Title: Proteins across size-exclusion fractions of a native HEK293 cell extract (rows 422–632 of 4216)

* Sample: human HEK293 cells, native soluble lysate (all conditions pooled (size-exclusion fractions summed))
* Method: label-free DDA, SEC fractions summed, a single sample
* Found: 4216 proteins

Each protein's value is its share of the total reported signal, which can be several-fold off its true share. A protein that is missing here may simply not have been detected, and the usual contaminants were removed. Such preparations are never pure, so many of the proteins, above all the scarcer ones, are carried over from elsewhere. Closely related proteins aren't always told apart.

symbol	protein_name	amount (%)	usual_location
TXN	Thioredoxin	0.043	nucleus and cytoplasm
APEX1	DNA repair nuclease/redox regulator APEX1	0.043	nucleus and nucleolus
RNPEP	Aminopeptidase B	0.042	secreted
PSMB2	Proteasome subunit beta type-2	0.042	cytoplasm and nucleus
HSP90AB2P	Putative heat shock protein HSP 90-beta 2	0.042	cytoplasm
HLA-A	HLA class I histocompatibility antigen, A alpha chain	0.042	cell membrane and endoplasmic reticulum
ALDH9A1	4-trimethylaminobutyraldehyde dehydrogenase	0.042	cytoplasm and cytosol
PSME3	Proteasome activator complex subunit 3	0.042	nucleus and cytoplasm
ISYNA1	Inositol-3-phosphate synthase 1	0.042	cytoplasm
RHOA	Transforming protein RhoA	0.042	cell membrane and cytoplasm
NNT	NAD(P) transhydrogenase, mitochondrial	0.042	mitochondrion
UBA2	SUMO-activating enzyme subunit 2	0.042	cytoplasm and nucleus
UBE2N/UBE2NL	Ubiquitin-conjugating enzyme E2 N	0.042	nucleus and cytoplasm
RNH1	Ribonuclease inhibitor	0.042	cytoplasm and nucleus
USP5	Ubiquitin carboxyl-terminal hydrolase 5	0.041	cytoplasm and stress granule
TMED10	Transmembrane emp24 domain-containing protein 10	0.041	endoplasmic reticulum and Golgi
DARS2	Aspartate--tRNA ligase, mitochondrial	0.041	mitochondrion
PRMT5	Protein arginine N-methyltransferase 5	0.041	cytoplasm and nucleus
OXCT1	Succinyl-CoA:3-ketoacid coenzyme A transferase 1, mitochondrial	0.041	mitochondrion
LMAN2	Vesicular integral-membrane protein VIP36	0.041	endoplasmic reticulum and Golgi
HNRNPD	Heterogeneous nuclear ribonucleoprotein D0	0.041	nucleus and cytoplasm
PSMC3	26S proteasome regulatory subunit 6A	0.041	cytoplasm and nucleus
LMAN1	Protein ERGIC-53	0.041	endoplasmic reticulum and Golgi
WARS1	Tryptophan--tRNA ligase, cytoplasmic	0.041	cytoplasm
USP14	Ubiquitin carboxyl-terminal hydrolase 14	0.041	cytoplasm and cell membrane
DPYSL2	Dihydropyrimidinase-related protein 2	0.04	cytoplasm and cytosol
PGM1	Phosphoglucomutase-1	0.04	cytoplasm
TARS1	Threonine--tRNA ligase 1, cytoplasmic	0.04	cytoplasm
COPB2	Coatomer subunit beta'	0.04	cytoplasm and cytosol
SLC25A11	Mitochondrial 2-oxoglutarate/malate carrier protein	0.04	mitochondrion
EIF3H	Eukaryotic translation initiation factor 3 subunit H	0.04	cytoplasm
DNAJC7	DnaJ homolog subfamily C member 7	0.04	cytoplasm and nucleus
TFRC	Transferrin receptor protein 1	0.04	cell membrane and melanosome
KARS1	Lysine--tRNA ligase	0.04	cytoplasm and cytosol
HSD17B4	Peroxisomal multifunctional enzyme type 2	0.04	peroxisome
NSF	Vesicle-fusing ATPase	0.04	cytoplasm
SRM	Spermidine synthase	0.039	
HCFC1	Host cell factor 1	0.039	cytoplasm and nucleus
ACADM	Medium-chain specific acyl-CoA dehydrogenase, mitochondrial	0.039	mitochondrion
CAPZA2	F-actin-capping protein subunit alpha-2	0.039	
RPL19	Large ribosomal subunit protein eL19	0.039	cytoplasm
ATP5MG	ATP synthase F(0) complex subunit g, mitochondrial	0.039	mitochondrion
RPS27A/UBA52/UBB/…	Ubiquitin-ribosomal protein eS31 fusion protein	0.039	cytoplasm and nucleus
LRRC47	Leucine-rich repeat-containing protein 47	0.039	
TBCE	Tubulin-specific chaperone E	0.039	cytoplasm and cytoskeleton
PSMD4	26S proteasome non-ATPase regulatory subunit 4	0.039	
APMAP	Adipocyte plasma membrane-associated protein	0.038	membrane
IGF2BP1	Insulin-like growth factor 2 mRNA-binding protein 1	0.038	nucleus and cytoplasm
FARSB	Phenylalanine--tRNA ligase beta subunit	0.038	cytoplasm
AHNAK	Neuroblast differentiation-associated protein AHNAK	0.038	nucleus
SDHB	Succinate dehydrogenase [ubiquinone] iron-sulfur subunit, mitochondrial	0.038	mitochondrion
RPS25	Small ribosomal subunit protein eS25	0.038	cytoplasm
DHX9	ATP-dependent RNA helicase A	0.038	nucleus and nucleoplasm
PSMB4	Proteasome subunit beta type-4	0.038	cytoplasm and nucleus
ABCE1	ATP-binding cassette sub-family E member 1	0.038	cytoplasm and mitochondrion
G6PD	Glucose-6-phosphate 1-dehydrogenase	0.037	cytoplasm and cytosol
RPL8	Large ribosomal subunit protein uL2	0.037	cytoplasm
STOML2	Stomatin-like protein 2, mitochondrial	0.037	cell membrane and mitochondrion
PRPF8	Pre-mRNA-processing-splicing factor 8	0.037	nucleus
DLAT	Dihydrolipoyllysine-residue acetyltransferase component of pyruvate dehydrogenase complex, mitochondrial	0.037	mitochondrion
NDUFS1	NADH-ubiquinone oxidoreductase 75 kDa subunit, mitochondrial	0.037	mitochondrion
PSMC6	26S proteasome regulatory subunit 10B	0.037	cytoplasm and nucleus
DLST	Dihydrolipoyllysine-residue succinyltransferase component of 2-oxoglutarate dehydrogenase complex, mitochondrial	0.037	mitochondrion and nucleus
PSMD13	26S proteasome non-ATPase regulatory subunit 13	0.037	
SEPTIN9	Septin-9	0.037	cytoplasm and cytoskeleton
SRSF2	Serine/arginine-rich splicing factor 2	0.037	nucleus and nucleoplasm
MT-CO2	Cytochrome c oxidase subunit 2	0.036	mitochondrion
EIF3D	Eukaryotic translation initiation factor 3 subunit D	0.036	cytoplasm
SF3A3	Splicing factor 3A subunit 3	0.036	nucleus
CAPZB	F-actin-capping protein subunit beta	0.036	cytoplasm and cytoskeleton
TNPO1	Transportin-1	0.036	cytoplasm and nucleus
RPL31	Large ribosomal subunit protein eL31	0.036	cytoplasm
SLC25A13	Electrogenic aspartate/glutamate antiporter SLC25A13, mitochondrial	0.036	mitochondrion
SUCLA2	Succinate--CoA ligase [ADP-forming] subunit beta, mitochondrial	0.036	mitochondrion
ARCN1	Coatomer subunit delta	0.036	cytoplasm and Golgi
LCP1	Plastin-2	0.036	cytoplasm and cytoskeleton
NARS1	Asparagine--tRNA ligase, cytoplasmic	0.035	cytoplasm
FDPS	Farnesyl pyrophosphate synthase	0.035	cytoplasm
RBBP4	Histone-binding protein RBBP4	0.035	nucleus and chromosome
BAG6	Large proline-rich protein BAG6	0.035	cytoplasm and cytosol
CYB5B	Cytochrome b5 type B	0.035	mitochondrion
SUGT1	Protein SGT1 homolog	0.035	cytoplasm and nucleus
YWHAH	14-3-3 protein eta	0.035	
KPNA2	Importin subunit alpha-1	0.035	cytoplasm and nucleus
RPLP1	Large ribosomal subunit protein P1	0.035	
SLC1A5	Neutral amino acid transporter B(0)	0.035	cell membrane and melanosome
RPL24	Large ribosomal subunit protein eL24	0.034	cytoplasm
RPL15	Large ribosomal subunit protein eL15	0.034	cytoplasm
RAD23B	UV excision repair protein RAD23 homolog B	0.034	nucleus and cytoplasm
HNRNPL	Heterogeneous nuclear ribonucleoprotein L	0.034	nucleus and nucleoplasm
EIF3K	Eukaryotic translation initiation factor 3 subunit K	0.034	nucleus and cytoplasm
ITGB1	Integrin beta-1	0.034	cell membrane and cell projection
TOMM40	Mitochondrial import receptor subunit TOM40 homolog	0.034	mitochondrion
KIF11	Kinesin-like protein KIF11	0.034	cytoplasm and cytoskeleton
PGM2	Phosphopentomutase	0.034	cytoplasm and cytosol
FH	Fumarate hydratase, mitochondrial	0.033	mitochondrion and cytoplasm
DIAPH1	Protein diaphanous homolog 1	0.033	cell membrane and cell projection
IDH2	Isocitrate dehydrogenase [NADP], mitochondrial	0.033	mitochondrion
ME2	NAD-dependent malic enzyme, mitochondrial	0.033	mitochondrion
LONP1	Lon protease homolog, mitochondrial	0.033	mitochondrion
MAP2K1	Dual specificity mitogen-activated protein kinase kinase 1	0.033	cytoplasm and cytoskeleton
ETF1	Eukaryotic peptide chain release factor subunit 1	0.033	cytoplasm
SEPTIN11	Septin-11	0.033	cytoplasm and cytoskeleton
IDH3A	Isocitrate dehydrogenase [NAD] subunit alpha, mitochondrial	0.033	mitochondrion
PSMB6	Proteasome subunit beta type-6	0.033	cytoplasm and nucleus
UBE2V2	Ubiquitin-conjugating enzyme E2 variant 2	0.033	
RAB2A	Ras-related protein Rab-2A	0.032	endoplasmic reticulum and melanosome
PSMD7	26S proteasome non-ATPase regulatory subunit 7	0.032	
ECH1	Delta(3,5)-Delta(2,4)-dienoyl-CoA isomerase, mitochondrial	0.032	mitochondrion and peroxisome
GTF2I	General transcription factor II-I	0.032	cytoplasm and nucleus
AHSA1	Activator of 90 kDa heat shock protein ATPase homolog 1	0.032	cytoplasm and cytosol
TXLNA	Alpha-taxilin	0.032	
KLC1	Kinesin light chain 1	0.032	cell projection and growth cone
CTSD	Cathepsin D	0.032	lysosome and melanosome
SUPT5H	Transcription elongation factor SPT5	0.032	nucleus
ILF3	Interleukin enhancer-binding factor 3	0.032	nucleus and nucleolus
CLIC4	Chloride intracellular channel protein 4	0.032	cytoplasm and cytoskeleton
H2BC13/H2BC14/H2BC15/…	Histone H2B type 1-L	0.032	nucleus and chromosome
PAFAH1B3	Platelet-activating factor acetylhydrolase IB subunit alpha1	0.032	cytoplasm
DIS3	Exosome complex exonuclease RRP44	0.031	cytoplasm and nucleus
ADSL	Adenylosuccinate lyase	0.031	
NUTF2	Nuclear transport factor 2	0.031	cytoplasm and cytosol
SEC22B	Vesicle-trafficking protein SEC22b	0.031	endoplasmic reticulum and Golgi
PDLIM1	PDZ and LIM domain protein 1	0.031	cytoplasm and cytoskeleton
YBX1	Y-box-binding protein 1	0.031	cytoplasm and nucleus
ERLIN2	Erlin-2	0.031	endoplasmic reticulum
CSTB	Cystatin-B	0.031	cytoplasm and nucleus
KRT18	Keratin, type I cytoskeletal 18	0.031	nucleus and cytoplasm
GLA	Alpha-galactosidase A	0.031	lysosome
EIF3M	Eukaryotic translation initiation factor 3 subunit M	0.031	cytoplasm
DNPH1	5-hydroxymethyl-dUMP N-hydrolase	0.031	cytoplasm and nucleus
SAE1	SUMO-activating enzyme subunit 1	0.031	nucleus
RTN4	Reticulon-4	0.031	endoplasmic reticulum and cell membrane
NUP210	Nuclear pore membrane glycoprotein 210	0.031	nucleus and nuclear pore complex
CRYZ	Quinone oxidoreductase	0.031	cytoplasm
RPL26/RPL26L1	Large ribosomal subunit protein uL24	0.03	cytoplasm
FEN1	Flap endonuclease 1	0.03	nucleus and nucleolus
NAMPT	Nicotinamide phosphoribosyltransferase	0.03	nucleus and cytoplasm
CALU	Calumenin	0.03	endoplasmic reticulum and Golgi
RPS27	Small ribosomal subunit protein eS27	0.03	cytoplasm and nucleus
CHORDC1	Cysteine and histidine-rich domain-containing protein 1	0.03	
CNDP2	Cytosolic non-specific dipeptidase	0.03	cytoplasm
ELOB	Elongin-B	0.03	nucleus
TOMM22	Mitochondrial import receptor subunit TOM22 homolog	0.03	mitochondrion
PCMT1	Protein-L-isoaspartate(D-aspartate) O-methyltransferase	0.03	cytoplasm and cytosol
COPS4	COP9 signalosome complex subunit 4	0.03	cytoplasm and nucleus
PAK2	Serine/threonine-protein kinase PAK 2	0.03	cytoplasm and nucleus
PSMD8	26S proteasome non-ATPase regulatory subunit 8	0.03	
AP1B1	AP-1 complex subunit beta-1	0.03	Golgi and cytoplasmic vesicle
SNRNP200	U5 small nuclear ribonucleoprotein 200 kDa helicase	0.03	nucleus
ATP6V1A	V-type proton ATPase catalytic subunit A	0.03	cytoplasm and cytosol
RPS26/RPS26P11	Small ribosomal subunit protein eS26	0.029	cytoplasm and cytosol
PTPA	Serine/threonine-protein phosphatase 2A activator	0.029	cytoplasm and nucleus
RPL35	Large ribosomal subunit protein uL29	0.029	cytoplasm
TPP2	Tripeptidyl-peptidase 2	0.029	cytoplasm and nucleus
TCOF1	Treacle protein	0.029	nucleus and nucleolus
RPL27A	Large ribosomal subunit protein uL15	0.029	cytoplasm
SOD2	Superoxide dismutase [Mn], mitochondrial	0.029	mitochondrion
CSDE1	Cold shock domain-containing protein E1	0.029	cytoplasm and stress granule
RBM12	RNA-binding protein 12	0.029	nucleus
NONO	Non-POU domain-containing octamer-binding protein	0.029	nucleus and nucleolus
SMCHD1	Structural maintenance of chromosomes flexible hinge domain-containing protein 1	0.029	chromosome
IPO7	Importin-7	0.029	cytoplasm and nucleus
RPS19	Small ribosomal subunit protein eS19	0.029	cytoplasm and nucleus
CBX3	Chromobox protein homolog 3	0.029	nucleus
ATP5F1D	ATP synthase F(1) complex subunit delta, mitochondrial	0.029	mitochondrion
SRRM2	Serine/arginine repetitive matrix protein 2	0.029	nucleus
ANXA11	Annexin A11	0.029	cytoplasm and melanosome
SNX2	Sorting nexin-2	0.029	early endosome membrane and cell projection
CAPZA1	F-actin-capping protein subunit alpha-1	0.028	cytoplasm and cytoskeleton
AKR1A1	Aldo-keto reductase family 1 member A1	0.028	cytoplasm and cytosol
ADH5	Alcohol dehydrogenase class-3	0.028	cytoplasm
HADHA	Trifunctional enzyme subunit alpha, mitochondrial	0.028	mitochondrion
RDX	Radixin	0.028	cell membrane and cytoplasm
BLVRA	Biliverdin reductase A	0.028	cytoplasm and cytosol
EIF4H	Eukaryotic translation initiation factor 4H	0.028	cytoplasm and perinuclear region
TTLL12	Tubulin--tyrosine ligase-like protein 12	0.028	cytoplasm and midbody
MARCKSL1	MARCKS-related protein	0.028	cytoplasm and cytoskeleton
CNPY2	Protein canopy homolog 2	0.028	endoplasmic reticulum
STUB1	E3 ubiquitin-protein ligase CHIP	0.028	cytoplasm and nucleus
SLC25A1	Tricarboxylate transport protein, mitochondrial	0.028	mitochondrion
EEF1E1	Eukaryotic translation elongation factor 1 epsilon-1	0.028	cytoplasm and cytosol
PFDN2	Prefoldin subunit 2	0.028	nucleus and cytoplasm
SOD1	Superoxide dismutase [Cu-Zn]	0.027	cytoplasm and nucleus
PRMT1	Protein arginine N-methyltransferase 1	0.027	nucleus and nucleoplasm
EMC1	ER membrane protein complex subunit 1	0.027	endoplasmic reticulum
TMED9	Transmembrane emp24 domain-containing protein 9	0.027	endoplasmic reticulum and Golgi
VAPA	Vesicle-associated membrane protein-associated protein A	0.027	endoplasmic reticulum and cell membrane
PPP2CA	Serine/threonine-protein phosphatase 2A catalytic subunit alpha isoform	0.027	cytoplasm and nucleus
PYGL	Glycogen phosphorylase, liver form	0.027	cytoplasm and cytosol
NSUN2	RNA cytosine C(5)-methyltransferase NSUN2	0.027	nucleus and nucleolus
RPS10/RPS10P5	Small ribosomal subunit protein eS10	0.027	cytoplasm and nucleus
CLTA	Clathrin light chain A	0.027	cytoplasmic vesicle membrane and membrane
BASP1	Brain acid soluble protein 1	0.027	cell membrane and cell projection
RPS24	Small ribosomal subunit protein eS24	0.027	cytoplasm and nucleus
RPL11	Large ribosomal subunit protein uL5	0.027	nucleus and nucleolus
RPL13A	Large ribosomal subunit protein uL13	0.027	cytoplasm
UBE2L3	Ubiquitin-conjugating enzyme E2 L3	0.027	nucleus and cytoplasm
PFDN5	Prefoldin subunit 5	0.027	nucleus and cytoplasm
EPHX1	Epoxide hydrolase 1	0.027	microsome membrane and endoplasmic reticulum
USO1	General vesicular transport factor p115	0.027	cytoplasm and cytosol
NOMO1	BOS complex subunit NOMO1	0.027	endoplasmic reticulum
CPNE1	Copine-1	0.027	nucleus and cytoplasm
HSPA4L	Heat shock 70 kDa protein 4L	0.027	cytoplasm and nucleus
PPP5C	Serine/threonine-protein phosphatase 5	0.027	nucleus and cytoplasm
ATP5PF	ATP synthase peripheral stalk subunit F6, mitochondrial	0.027	mitochondrion
CD2AP	CD2-associated protein	0.026	cytoplasm and cytoskeleton
STRN4	Striatin-4	0.026	cytoplasm
PPA2	Inorganic pyrophosphatase 2, mitochondrial	0.026	mitochondrion
PDCD4	Programmed cell death protein 4	0.026	nucleus and cytoplasm
SLK	STE20-like serine/threonine-protein kinase	0.026	cytoplasm